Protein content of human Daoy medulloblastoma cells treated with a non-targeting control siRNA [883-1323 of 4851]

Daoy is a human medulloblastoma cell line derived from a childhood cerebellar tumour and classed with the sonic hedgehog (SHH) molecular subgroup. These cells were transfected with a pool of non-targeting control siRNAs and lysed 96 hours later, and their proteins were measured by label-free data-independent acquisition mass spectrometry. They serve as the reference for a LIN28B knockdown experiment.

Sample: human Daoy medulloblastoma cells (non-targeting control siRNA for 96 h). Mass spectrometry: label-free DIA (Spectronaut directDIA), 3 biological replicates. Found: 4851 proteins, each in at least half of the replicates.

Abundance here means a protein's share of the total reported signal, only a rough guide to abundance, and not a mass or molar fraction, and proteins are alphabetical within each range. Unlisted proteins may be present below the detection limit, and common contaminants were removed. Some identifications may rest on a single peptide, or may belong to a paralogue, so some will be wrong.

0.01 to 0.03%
Alanine--tRNA ligase, cytoplasmic (AARS1) [P49588]; L-aminoadipate-semialdehyde dehydrogenase-phosphopantetheinyl transferase (AASDHPPT) [Q9NRN7]; ATP-binding cassette sub-family F member 2 (ABCF2) [Q9UG63]; Medium-chain specific acyl-CoA dehydrogenase, mitochondrial (ACADM) [P11310]; Acetyl-CoA acetyltransferase, mitochondrial (ACAT1) [P24752]; Apoptotic chromatin condensation inducer in the nucleus (ACIN1) [Q9UKV3]; Cytoplasmic aconitate hydratase (ACO1) [P21399]; Aconitate hydratase, mitochondrial (ACO2) [Q99798]; Fatty acid CoA ligase Acsl3 (ACSL3) [O95573]; Long-chain-fatty-acid--CoA ligase 4 (ACSL4) [O60488]; Actin-like protein 6A (ACTL6A) [O96019]; Beta-centractin (ACTR1B) [P42025]; Actin-related protein 5 (ACTR5) [Q9H9F9]; Adenylosuccinate lyase (ADSL) [P30566]; Apoptosis-inducing factor 1, mitochondrial (AIFM1) [O95831]; Aminoacyl tRNA synthase complex-interacting multifunctional protein 1 (AIMP1) [Q12904]; Adenylate kinase isoenzyme 1 (AK1) [P00568]; GTP:AMP phosphotransferase AK3, mitochondrial (AK3) [Q9UIJ7]; Aldo-keto reductase family 1 member A1 (AKR1A1) [P14550]; CD166 antigen (ALCAM) [Q13740]; Delta-1-pyrroline-5-carboxylate synthase (ALDH18A1) [P54886]; Aldehyde dehydrogenase X, mitochondrial (ALDH1B1) [P30837]; Alpha-aminoadipic semialdehyde dehydrogenase (ALDH7A1) [P49419]; THO complex subunit 4 (ALYREF) [Q86V81]; AMP deaminase 2 (AMPD2) [Q01433].
AP-1 complex subunit mu-1 (AP1M1) [Q9BXS5]; AP-2 complex subunit beta (AP2B1) [P63010]; AP-2 complex subunit sigma (AP2S1) [P53680]; Apoptosis inhibitor 5 (API5) [Q9BZZ5]; Adenine phosphoribosyltransferase (APRT) [P07741]; RNA helicase aquarius (AQR) [O60306]; ADP-ribosylation factor 6 (ARF6) [P62330]; Rho GTPase-activating protein 1 (ARHGAP1) [Q07960]; Rho guanine nucleotide exchange factor 1 (ARHGEF1) [Q92888]; Rho guanine nucleotide exchange factor 2 (ARHGEF2) [Q92974]; ADP-ribosylation factor-like protein 1 (ARL1) [P40616]; Armadillo repeat-containing protein 8 (ARMC8) [Q8IUR7]; Actin-related protein 2/3 complex subunit 3 (ARPC3) [O15145]; Argininosuccinate synthase (ASS1) [P00966]; Ubiquitin-like-conjugating enzyme ATG3 (ATG3) [Q9NT62]; Sodium/potassium-transporting ATPase subunit beta-1 (ATP1B1) [P05026]; ATP synthase F(0) complex subunit e, mitochondrial (ATP5ME) [P56385]; ATP synthase F(0) complex subunit f, mitochondrial (ATP5MF) [P56134]; ATP synthase peripheral stalk subunit b, mitochondrial (ATP5PB) [P24539]; ATP synthase peripheral stalk subunit d, mitochondrial (ATP5PD) [O75947]; V-type proton ATPase subunit B, brain isoform (ATP6V1B2) [P21281]; Ataxin-10 (ATXN10) [Q9UBB4]; Beta-2-microglobulin (B2M) [P61769]; BAG family molecular chaperone regulator 3 (BAG3) [O95817]; Pre-mRNA-splicing factor SPF27 (BCAS2) [O75934].
Branched-chain-amino-acid aminotransferase, cytosolic (BCAT1) [P54687]; Bcl-2-associated transcription factor 1 (BCLAF1) [Q9NYF8]; BH3-interacting domain death agonist (BID) [P55957]; Dual E2 ubiquitin-conjugating enzyme/E3 ubiquitin-protein ligase BIRC6 (BIRC6) [Q9NR09]; BolA-like protein 2 (BOLA2) [Q9H3K6]; Transcription factor BTF3 homolog 4 (BTF3L4) [Q96K17]; Protein BUD31 homolog (BUD31) [P41223]; eIF5-mimic protein 2 (BZW1) [Q7L1Q6]; Calpain small subunit 1 (CAPNS1) [P04632]; Cysteine--tRNA ligase, cytoplasmic (CARS1) [P49589]; Caveolin-1 (CAV1) [Q03135]; Caveolae-associated protein 3 (CAVIN3) [Q969G5]; Chromobox protein homolog 3 (CBX3) [Q13185]; CCN family member 1 (CCN1) [O00622]; CD2-associated protein (CD2AP) [Q9Y5K6]; CD81 antigen (CD81) [P60033]; Cell division cycle 5-like protein (CDC5L) [Q99459]; Cadherin-2 (CDH2) [P19022]; Cyclin-dependent kinase 1 (CDK1) [P06493]; Cyclin-dependent kinase 5 (CDK5) [Q00535]; Cyclin-dependent kinase 6 (CDK6) [Q00534]; CUGBP Elav-like family member 1 (CELF1) [Q92879]; Coiled-coil-helix-coiled-coil-helix domain-containing protein 2 (CHCHD2) [Q9Y6H1]; Chromodomain-helicase-DNA-binding protein 4 (CHD4) [Q14839]; Charged multivesicular body protein 5 (CHMP5) [Q9NZZ3].
Cysteine and histidine-rich domain-containing protein 1 (CHORDC1) [Q9UHD1]; Cold-inducible RNA-binding protein (CIRBP) [Q14011]; Cap-specific mRNA (nucleoside-2'-O-)-methyltransferase 1 (CMTR1) [Q8N1G2]; Protein canopy homolog 2 (CNPY2) [Q9Y2B0]; Catechol O-methyltransferase (COMT) [P21964]; COP9 signalosome complex subunit 2 (COPS2) [P61201]; COP9 signalosome complex subunit 3 (COPS3) [Q9UNS2]; Coronin-1B (CORO1B) [Q9BR76]; Coronin-1C (CORO1C) [Q9ULV4]; Cytochrome c oxidase subunit 5A, mitochondrial (COX5A) [P20674]; Cytochrome c oxidase subunit 5B, mitochondrial (COX5B) [P10606]; Cytochrome c oxidase subunit 6C (COX6C) [P09669]; Copine-1 (CPNE1) [Q99829]; Copine-3 (CPNE3) [O75131]; Oxygen-dependent coproporphyrinogen-III oxidase, mitochondrial (CPOX) [P36551]; Cleavage and polyadenylation specificity factor subunit 6 (CPSF6) [Q16630]; Dihydropyrimidinase-related protein 1 (CRMP1) [Q14194]; Cartilage-associated protein (CRTAP) [O75718]; Casein kinase II subunit beta (CSNK2B) [P67870]; Collagen triple helix repeat-containing protein 1 (CTHRC1) [Q96CG8]; Cathepsin B (CTSB) [P07858]; Cullin-1 (CUL1) [Q13616]; Protein CutA (CUTA) [O60888]; Cytochrome b5 type B (CYB5B) [O43169]; NADH-cytochrome b5 reductase 3 (CYB5R3) [P00387].
Cytochrome c1, heme protein, mitochondrial (CYC1) [P08574]; Drebrin (DBN1) [Q16643]; Dynactin subunit 1 (DCTN1) [Q14203]; DCN1-like protein 5 (DCUN1D5) [Q9BTE7]; D-dopachrome decarboxylase (DDT) [P30046]; Nucleolar RNA helicase 2 (DDX21) [Q9NR30]; ATP-dependent RNA helicase DDX42 (DDX42) [Q86XP3]; Density-regulated protein (DENR) [O43583]; Pre-mRNA-splicing factor ATP-dependent RNA helicase DHX16 (DHX16) [O60231]; Protein diaphanous homolog 1 (DIAPH1) [O60610]; Dihydrolipoyllysine-residue acetyltransferase component of pyruvate dehydrogenase complex, mitochondrial (DLAT) [P10515]; Disks large homolog 1 (DLG1) [Q12959]; DnaJ homolog subfamily C member 2 (DNAJC2) [Q99543]; DNA (cytosine-5)-methyltransferase 1 (DNMT1) [P26358]; Dolichol-phosphate mannosyltransferase subunit 1 (DPM1) [O60762]; Dipeptidyl peptidase 3 (DPP3) [Q9NY33]; Dr1-associated corepressor (DRAP1) [Q14919]; Developmentally-regulated GTP-binding protein 1 (DRG1) [Q9Y295]; Cytoplasmic dynein 1 intermediate chain 2 (DYNC1I2) [Q13409]; Enoyl-CoA hydratase, mitochondrial (ECHS1) [P30084]; Endothelial differentiation-related factor 1 (EDF1) [O60869]; EF-hand domain-containing protein D2 (EFHD2) [Q96C19]; Epidermal growth factor receptor (EGFR) [P00533]; EH domain-containing protein 3 (EHD3) [Q9NZN3]; Eukaryotic translation initiation factor 1A, X-chromosomal (EIF1AX) [P47813].
Translation initiation factor eIF2B subunit alpha (EIF2B1) [Q14232]; Translation initiation factor eIF2B subunit gamma (EIF2B3) [Q9NR50]; Translation initiation factor eIF2B subunit epsilon (EIF2B5) [Q13144]; Eukaryotic translation initiation factor 3 subunit M (EIF3M) [Q7L2H7]; Eukaryotic initiation factor 4A-II (EIF4A2) [Q14240]; Eukaryotic translation initiation factor 4E (EIF4E) [P06730]; Eukaryotic translation initiation factor 4 gamma 3 (EIF4G3) [O43432]; Very long chain fatty acid elongase 1 (ELOVL1) [Q9BW60]; ER membrane protein complex subunit 1 (EMC1) [Q8N766]; Protein enabled homolog (ENAH) [Q8N8S7]; Band 4.1-like protein 2 (EPB41L2) [O43491]; Ephrin type-B receptor 2 (EPHB2) [P29323]; Epidermal growth factor receptor substrate 15-like 1 (EPS15L1) [Q9UBC2]; Endoplasmic reticulum aminopeptidase 2 (ERAP2) [Q6P179]; ERO1-like protein alpha (ERO1A) [Q96HE7]; Endoplasmic reticulum resident protein 44 (ERP44) [Q9BS26]; Extended synaptotagmin-1 (ESYT1) [Q9BSJ8]; RNA-binding protein EWS (EWSR1) [Q01844]; FAS-associated factor 2 (FAF2) [Q96CS3]; Protein FAM162A (FAM162A) [Q96A26]; Protein FAM98A (FAM98A) [Q8NCA5]; Protein FAM98B (FAM98B) [Q52LJ0]; Four and a half LIM domains protein 2 (FHL2) [Q14192]; Peptidyl-prolyl cis-trans isomerase FKBP1A (FKBP1A) [P62942]; Far upstream element-binding protein 3 (FUBP3) [Q96I24].
Ras GTPase-activating protein-binding protein 2 (G3BP2) [Q9UN86]; Polypeptide N-acetylgalactosaminyltransferase 2 (GALNT2) [Q10471]; GTPase-activating protein and VPS9 domain-containing protein 1 (GAPVD1) [Q14C86]; Guanylate-binding protein 1 (GBP1) [P32455]; Rab GDP dissociation inhibitor alpha (GDI1) [P31150]; Elongation factor G, mitochondrial (GFM1) [Q96RP9]; Glomulin (GLMN) [Q92990]; Glutaminase kidney isoform, mitochondrial (GLS) [O94925]; Glutamate dehydrogenase 1, mitochondrial (GLUD1) [P00367]; Guanine nucleotide-binding protein subunit alpha-11 (GNA11) [P29992]; Guanine nucleotide-binding protein G(s) subunit alpha isoforms short (GNAS) [P63092]; Guanine nucleotide-binding protein G(I)/G(S)/G(O) subunit gamma-12 (GNG12) [Q9UBI6]; Glucosamine 6-phosphate N-acetyltransferase (GNPNAT1) [Q96EK6]; N-acetylglucosamine-6-sulfatase (GNS) [P15586]; Glycerol-3-phosphate dehydrogenase, mitochondrial (GPD2) [P43304]; COP9 signalosome complex subunit 1 (GPS1) [Q13098]; Glutathione peroxidase 1 (GPX1) [P07203]; Growth factor receptor-bound protein 2 (GRB2) [P62993]; GrpE protein homolog 1, mitochondrial (GRPEL1) [Q9HAV7]; Glutamate-rich WD repeat-containing protein 1 (GRWD1) [Q9BQ67]; Gasdermin-E (GSDME) [O60443]; Gelsolin (GSN) [P06396]; Glutathione synthetase (GSS) [P48637]; General transcription factor II-I (GTF2I) [P78347]; Glycogenin-1 (GYG1) [P46976].
Histone H2B type 1-J (H2BC11/H2BC17/H2BC3/…) [P06899]; Very-long-chain (3R)-3-hydroxyacyl-CoA dehydratase 3 (HACD3) [Q9P035]; Histone acetyltransferase type B catalytic subunit (HAT1) [O14929]; Histone deacetylase 2 (HDAC2) [Q92769]; Beta-hexosaminidase subunit alpha (HEXA) [P06865]; Beta-hexosaminidase subunit beta (HEXB) [P07686]; Hepatocyte growth factor-regulated tyrosine kinase substrate (HGS) [O14964]; Signal peptide peptidase (HM13) [Q8TCT9]; High mobility group protein HMG-I/HMG-Y (HMGA1) [P17096]; High mobility group protein B2 (HMGB2) [P26583]; Heterogeneous nuclear ribonucleoprotein H2 (HNRNPH2) [P55795]; Heterogeneous nuclear ribonucleoprotein H3 (HNRNPH3) [P31942]; Heterogeneous nuclear ribonucleoprotein R (HNRNPR) [O43390]; Heterogeneous nuclear ribonucleoprotein U-like protein 2 (HNRNPUL2) [Q1KMD3]; Hippocalcin-like protein 1 (HPCAL1) [P37235]; Hypoxanthine-guanine phosphoribosyltransferase (HPRT1) [P00492]; Heat shock protein beta-8 (HSPB8) [Q9UJY1]; Insulin-degrading enzyme (IDE) [P14735]; Isocitrate dehydrogenase [NADP], mitochondrial (IDH2) [P48735]; Isocitrate dehydrogenase [NAD] subunit alpha, mitochondrial (IDH3A) [P50213]; Immediate early response 3-interacting protein 1 (IER3IP1) [Q9Y5U9]; Insulin-like growth factor 2 mRNA-binding protein 2 (IGF2BP2) [Q9Y6M1]; Integrin-linked kinase-associated serine/threonine phosphatase 2C (ILKAP) [Q9H0C8]; MICOS complex subunit MIC60 (IMMT) [Q16891]; Inositol monophosphatase 1 (IMPA1) [P29218].
Phosphatidylinositol 3,4,5-trisphosphate 5-phosphatase 2 (INPPL1) [O15357]; Importin-9 (IPO9) [Q96P70]; Integrin alpha-5 (ITGA5) [P08648]; Integrin alpha-6 (ITGA6) [P23229]; Jupiter microtubule associated homolog 1 (JPT1) [Q9UK76]; Kinesin light chain 1 (KLC1) [Q07866]; Importin subunit alpha-4 (KPNA3) [O00505]; Importin subunit alpha-3 (KPNA4) [O00629]; Importin subunit alpha-7 (KPNA6) [O60684]; Kinectin (KTN1) [Q86UP2]; Lysosome-associated membrane glycoprotein 2 (LAMP2) [P13473]; LanC-like protein 2 (LANCL2) [Q9NS86]; La-related protein 1 (LARP1) [Q6PKG0]; Delta(14)-sterol reductase LBR (LBR) [Q14739]; LEM domain-containing protein 2 (LEMD2) [Q8NC56]; LIM and senescent cell antigen-like-containing domain protein 1 (LIMS1) [P48059]; Lamin-B2 (LMNB2) [Q03252]; Protein-lysine 6-oxidase (LOX) [P28300]; Lipoma-preferred partner (LPP) [Q93052]; Large subunit GTPase 1 homolog (LSG1) [Q9H089]; Putative RNA-binding protein Luc7-like 2 (LUC7L2) [Q9Y383]; Acyl-protein thioesterase 1 (LYPLA1) [O75608]; Melanoma-associated antigen D2 (MAGED2) [Q9UNF1]; Protein mago nashi homolog 2 (MAGOHB) [Q96A72]; Dual specificity mitogen-activated protein kinase kinase 2 (MAP2K2) [P36507].
Mitogen-activated protein kinase kinase kinase kinase 4 (MAP4K4) [O95819]; Glutathione S-transferase 3, mitochondrial (MGST3) [O14880]; Matrix metalloproteinase-14 (MMP14) [P50281]; Molybdopterin synthase catalytic subunit (MOCS2) [O96007]; Mannosyl-oligosaccharide glucosidase (MOGS) [Q13724]; Helicase MOV-10 (MOV10) [Q9HCE1]; Small ribosomal subunit protein mS34 (MRPS34) [P82930]; Ribosome-recycling factor, mitochondrial (MRRF) [Q96E11]; Metastasis-associated protein MTA2 (MTA2) [O94776]; Mitochondrial carrier homolog 2 (MTCH2) [Q9Y6C9]; Major vault protein (MVP) [Q14764]; Myeloid-derived growth factor (MYDGF) [Q969H8]; Unconventional myosin-Ic (MYO1C) [O00159]; Unconventional myosin-Va (MYO5A) [Q9Y4I1]; N-acetyl-D-glucosamine kinase (NAGK) [Q9UJ70]; Condensin complex subunit 1 (NCAPD2) [Q15021]; Condensin complex subunit 3 (NCAPG) [Q9BPX3]; Condensin complex subunit 2 (NCAPH) [Q15003]; Nuclear cap-binding protein subunit 1 (NCBP1) [Q09161]; Nuclear receptor corepressor 2 (NCOR2) [Q9Y618]; NADH dehydrogenase [ubiquinone] 1 alpha subcomplex subunit 10, mitochondrial (NDUFA10) [O95299]; NADH dehydrogenase [ubiquinone] 1 alpha subcomplex subunit 11 (NDUFA11) [Q86Y39]; NADH dehydrogenase [ubiquinone] 1 alpha subcomplex subunit 13 (NDUFA13) [Q9P0J0]; NADH dehydrogenase [ubiquinone] 1 alpha subcomplex subunit 8 (NDUFA8) [P51970]; NADH dehydrogenase [ubiquinone] 1 alpha subcomplex subunit 9, mitochondrial (NDUFA9) [Q16795].
NADH-ubiquinone oxidoreductase 75 kDa subunit, mitochondrial (NDUFS1) [P28331]; NADH dehydrogenase [ubiquinone] iron-sulfur protein 8, mitochondrial (NDUFS8) [O00217]; Na(+)/H(+) exchange regulatory cofactor NHE-RF1 (NHERF1) [O14745]; Omega-amidase NIT2 (NIT2) [Q9NQR4]; 28S rRNA (cytosine(4447)-C(5))-methyltransferase (NOP2) [P46087]; Nuclear protein localization protein 4 homolog (NPLOC4) [Q8TAT6]; GTPase NRas (NRAS) [P01111]; Nardilysin (NRDC) [O43847]; Vesicle-fusing ATPase (NSF) [P46459]; NSFL1 cofactor p47 (NSFL1C) [Q9UNZ2]; Nuclear mitotic apparatus protein 1 (NUMA1) [Q14980]; Nuclear pore complex protein Nup107 (NUP107) [P57740]; Nuclear pore complex protein Nup214 (NUP214) [P35658]; Nucleoporin Nup37 (NUP37) [Q8NFH4]; Nucleoporin p58/p45 (NUP58) [Q9BVL2]; Nuclear pore complex protein Nup93 (NUP93) [Q8N1F7]; Optineurin (OPTN) [Q96CV9]; Serine/threonine-protein kinase OSR1 (OXSR1) [O95747]; Prolyl 3-hydroxylase 1 (P3H1) [Q32P28]; Polyadenylate-binding protein 2 (PABPN1) [Q86U42]; Platelet-activating factor acetylhydrolase IB subunit alpha1 (PAFAH1B3) [Q15102]; Protein PALS2 (PALS2) [Q9NZW5]; Poly(A) polymerase alpha (PAPOLA) [P51003]; Alpha-parvin (PARVA) [Q9NVD7]; Protein PBDC1 (PBDC1) [Q9BVG4].
Lymphokine-activated killer T-cell-originated protein kinase (PBK) [Q96KB5]; PEST proteolytic signal-containing nuclear protein (PCNP) [Q8WW12]; Prenylcysteine oxidase 1 (PCYOX1) [Q9UHG3]; Programmed cell death protein 6 (PDCD6) [O75340]; Pyruvate dehydrogenase E1 component subunit beta, mitochondrial (PDHB) [P11177]; Pyridoxal kinase (PDXK) [O00764]; Astrocytic phosphoprotein PEA-15 (PEA15) [Q15121]; Phosphatidylethanolamine-binding protein 1 (PEBP1) [P30086]; Proline-, glutamic acid- and leucine-rich protein 1 (PELP1) [Q8IZL8]; Xaa-Pro dipeptidase (PEPD) [P12955]; Phosphoribosylformylglycinamidine synthase (PFAS) [O15067]; Prefoldin subunit 1 (PFDN1) [O60925]; ATP-dependent 6-phosphofructokinase, muscle type (PFKM) [P08237]; Phosphopentomutase (PGM2) [Q96G03]; Membrane-associated progesterone receptor component 2 (PGRMC2) [O15173]; Pirin (PIR) [O00625]; Phospholipase A-2-activating protein (PLAA) [Q9Y263]; Procollagen-lysine,2-oxoglutarate 5-dioxygenase 1 (PLOD1) [Q02809]; Procollagen-lysine,2-oxoglutarate 5-dioxygenase 2 (PLOD2) [O00469]; Podocalyxin (PODXL) [O00592]; DNA-directed RNA polymerases I, II, and III subunit RPABC3 (POLR2H) [P52434]; Protein O-mannose kinase (POMK) [Q9H5K3]; Peptidyl-prolyl cis-trans isomerase C (PPIC) [P45877]; Peptidyl-prolyl cis-trans isomerase D (PPID) [Q08752]; Peptidyl-prolyl cis-trans isomerase F, mitochondrial (PPIF) [P30405].
Peptidyl-prolyl cis-trans isomerase H (PPIH) [O43447]; Serine/threonine-protein phosphatase PP1-alpha catalytic subunit (PPP1CA) [P62136]; Protein phosphatase 1 regulatory subunit 12A (PPP1R12A) [O14974]; Serine/threonine-protein phosphatase 2A 56 kDa regulatory subunit gamma isoform (PPP2R5C) [Q13362]; Serine/threonine-protein phosphatase 2A 56 kDa regulatory subunit delta isoform (PPP2R5D) [Q14738]; Polyglutamine-binding protein 1 (PQBP1) [O60828]; cAMP-dependent protein kinase catalytic subunit beta (PRKACB) [P22694]; Pre-mRNA-splicing factor 38B (PRPF38B) [Q5VTL8]; Pre-mRNA-processing factor 6 (PRPF6) [O94906]; Proteasome inhibitor PI31 subunit (PSMF1) [Q92530]; Paraspeckle component 1 (PSPC1) [Q8WXF1]; Phosphoserine phosphatase (PSPH) [P78330]; Inactive tyrosine-protein kinase 7 (PTK7) [Q13308]; Peptidyl-tRNA hydrolase 2, mitochondrial (PTRH2) [Q9Y3E5]; Ras-related protein Rab-18 (RAB18) [Q9NP72]; Ras-related protein Rab-32 (RAB32) [Q13637]; Ras-related protein Rab-5C (RAB5C) [P51148]; Ras-related protein Rab-6A (RAB6A) [P20340]; Ras-related C3 botulinum toxin substrate 2 (RAC2) [P15153]; UV excision repair protein RAD23 homolog A (RAD23A) [P54725]; RNA-binding protein 25 (RBM25) [P49756]; Regulator of chromosome condensation (RCC1) [P18754]; Reticulocalbin-1 (RCN1) [Q15293]; Retinol dehydrogenase 11 (RDH11) [Q8TC12]; Receptor expression-enhancing protein 5 (REEP5) [Q00765].
Replication factor C subunit 2 (RFC2) [P35250]; Replication factor C subunit 4 (RFC4) [P35249]; RNA-binding protein RO60 (RO60) [P10155]; Rho-associated protein kinase 2 (ROCK2) [O75116]; Replication protein A 32 kDa subunit (RPA2) [P15927]; Replication protein A 14 kDa subunit (RPA3) [P35244]; Large ribosomal subunit protein uL16 (RPL10) [P27635]; Large ribosomal subunit protein eL29 (RPL29) [P47914]; Large ribosomal subunit protein eL43 (RPL37A) [P61513]; Small ribosomal subunit protein uS19 (RPS15) [P62841]; Small ribosomal subunit protein eS26 (RPS26) [P62854]; Ribosome-binding protein 1 (RRBP1) [Q9P2E9]; RWD domain-containing protein 3 (RWDD3) [Q9Y3V2]; Protein S100-A6 (S100A6) [P06703]; Scaffold attachment factor B1 (SAFB) [Q15424]; Sorting and assembly machinery component 50 homolog (SAMM50) [Q9Y512]; Small COPII coat GTPase SAR1A (SAR1A) [Q9NR31]; Saccharopine dehydrogenase-like oxidoreductase (SCCPDH) [Q8NBX0]; Sec1 family domain-containing protein 1 (SCFD1) [Q8WVM8]; Sterol carrier protein 2 (SCP2) [P22307]; Syntenin-1 (SDCBP) [O00560]; Succinate dehydrogenase [ubiquinone] flavoprotein subunit, mitochondrial (SDHA) [P31040]; Protein SEC13 homolog (SEC13) [P55735]; SEC23-interacting protein (SEC23IP) [Q9Y6Y8]; Protein transport protein Sec24A (SEC24A) [O95486].
Protein transport protein Sec31A (SEC31A) [O94979]; Protein transport protein Sec61 subunit beta (SEC61B) [P60468]; Serpin B8 (SERPINB8) [P50452]; Sideroflexin-3 (SFXN3) [Q9BWM7]; Small glutamine-rich tetratricopeptide repeat-containing protein alpha (SGTA) [O43765]; Monocarboxylate transporter 4 (SLC16A3) [O15427]; Mitochondrial 2-oxoglutarate/malate carrier protein (SLC25A11) [Q02978]; Electrogenic aspartate/glutamate antiporter SLC25A13, mitochondrial (SLC25A13) [Q9UJS0]; Zinc transporter 7 (SLC30A7) [Q8NEW0]; Equilibrative nucleobase transporter 1 (SLC43A3) [Q8NBI5]; SWI/SNF-related matrix-associated actin-dependent regulator of chromatin subfamily A member 2 (SMARCA2) [P51531]; SWI/SNF complex subunit SMARCC1 (SMARCC1) [Q92922]; Structural maintenance of chromosomes protein 2 (SMC2) [O95347]; Structural maintenance of chromosomes protein 4 (SMC4) [Q9NTJ3]; Survival motor neuron protein (SMN1) [Q16637]; WD40 repeat-containing protein SMU1 (SMU1) [Q2TAY7]; U2 small nuclear ribonucleoprotein B'' (SNRPB2) [P08579]; U1 small nuclear ribonucleoprotein C (SNRPC) [P09234]; Sorting nexin-1 (SNX1) [Q13596]; Sorting nexin-2 (SNX2) [O60749]; Sorting nexin-9 (SNX9) [Q9Y5X1]; Sepiapterin reductase (SPR) [P35270]; Spectrin alpha chain, non-erythrocytic 1 (SPTAN1) [Q13813]; Signal recognition particle subunit SRP54 (SRP54) [P61011]; Signal recognition particle receptor subunit alpha (SRPRA) [P08240].
Serine/arginine repetitive matrix protein 2 (SRRM2) [Q9UQ35]; Serine/arginine-rich splicing factor 10 (SRSF10) [O75494]; Serine/arginine-rich splicing factor 9 (SRSF9) [Q13242]; SURP and G-patch domain-containing protein 2 (SUGP2) [Q8IX01]; Protein SGT1 homolog (SUGT1) [Q9Y2Z0]; Inactive C-alpha-formylglycine-generating enzyme 2 (SUMF2) [Q8NBJ7]; Small ubiquitin-related modifier 1 (SUMO1) [P63165]; Small ubiquitin-related modifier 2 (SUMO2) [P61956]; Tax1-binding protein 3 (TAX1BP3) [O14907]; F-box-like/WD repeat-containing protein TBL1XR1 (TBL1XR1) [Q9BZK7]; Transcription elongation factor A protein 1 (TCEA1) [P23193]; Transcription elongation regulator 1 (TCERG1) [O14776]; Treacle protein (TCOF1) [Q13428]; Very-long-chain enoyl-CoA reductase (TECR) [Q9NZ01]; Protein TFG (TFG) [Q92734]; Transforming growth factor beta-1-induced transcript 1 protein (TGFB1I1) [O43294]; THO complex subunit 1 (THOC1) [Q96FV9]; Cytotoxic granule associated RNA binding protein TIA1 (TIA1) [P31483]; Fructose-2,6-bisphosphatase TIGAR (TIGAR) [Q9NQ88]; Mitochondrial import inner membrane translocase subunit TIM44 (TIMM44) [O43615]; Mitochondrial import inner membrane translocase subunit TIM50 (TIMM50) [Q3ZCQ8]; Transmembrane 9 superfamily member 2 (TM9SF2) [Q99805]; Calcium load-activated calcium channel (TMCO1) [Q9UM00]; Transmembrane protein 43 (TMEM43) [Q9BTV4]; Thymosin beta-10 (TMSB10) [P63313].
Thioredoxin-related transmembrane protein 1 (TMX1) [Q9H3N1]; Tensin-3 (TNS3) [Q68CZ2]; Target of EGR1 protein 1 (TOE1) [Q96GM8]; Torsin-1A-interacting protein 1 (TOR1AIP1) [Q5JTV8]; Cellular tumor antigen p53 (TP53) [P04637]; Transformer-2 protein homolog alpha (TRA2A) [Q13595]; Pachytene checkpoint protein 2 homolog (TRIP13) [Q15645]; Thyroid receptor-interacting protein 6 (TRIP6) [Q15654]; Multifunctional methyltransferase subunit TRM112-like protein (TRMT112) [Q9UI30]; Pre-rRNA-processing protein TSR1 homolog (TSR1) [Q2NL82]; Twinfilin-1 (TWF1) [Q12792]; Twinfilin-2 (TWF2) [Q6IBS0]; U2 snRNP-associated SURP motif-containing protein (U2SURP) [O15042]; NEDD8-activating enzyme E1 catalytic subunit (UBA3) [Q8TBC4]; Ubiquitin-like domain-containing CTD phosphatase 1 (UBLCP1) [Q8WVY7]; Ubiquilin-1 (UBQLN1) [Q9UMX0]; E3 ubiquitin-protein ligase UBR4 (UBR4) [Q5T4S7]; UBX domain-containing protein 1 (UBXN1) [Q04323]; E3 UFM1-protein ligase 1 (UFL1) [O94874]; UDP-glucose 6-dehydrogenase (UGDH) [O60701]; UTP--glucose-1-phosphate uridylyltransferase (UGP2) [Q16851]; Uridine 5'-monophosphate synthase (UMPS) [P11172]; Regulator of nonsense transcripts 1 (UPF1) [Q92900]; Cytochrome b-c1 complex subunit 1, mitochondrial (UQCRC1) [P31930]; Ubiquitin carboxyl-terminal hydrolase 39 (USP39) [Q53GS9].
Ubiquitin carboxyl-terminal hydrolase 7 (USP7) [Q93009]; Vasodilator-stimulated phosphoprotein (VASP) [P50552]; Synaptic vesicle membrane protein VAT-1 homolog (VAT1) [Q99536]; Prefoldin subunit 3 (VBP1) [P61758]; Vitamin K epoxide reductase complex subunit 1-like protein 1 (VKORC1L1) [Q8N0U8]; Vacuolar protein sorting-associated protein 26C (VPS26C) [O14972]; Vacuolar protein sorting-associated protein 35 (VPS35) [Q96QK1]; Vacuolar protein sorting-associated protein 4B (VPS4B) [O75351]; Vacuolar protein sorting-associated protein VTA1 homolog (VTA1) [Q9NP79]; WW domain-binding protein 11 (WBP11) [Q9Y2W2]; Xaa-Pro aminopeptidase 1 (XPNPEP1) [Q9NQW7]; Exportin-T (XPOT) [O43592]; 5'-3' exoribonuclease 2 (XRN2) [Q9H0D6]; 14-3-3 protein eta (YWHAH) [Q04917]; BUB3-interacting and GLEBS motif-containing protein ZNF207 (ZNF207) [O43670]; Centromere/kinetochore protein zw10 homolog (ZW10) [O43264].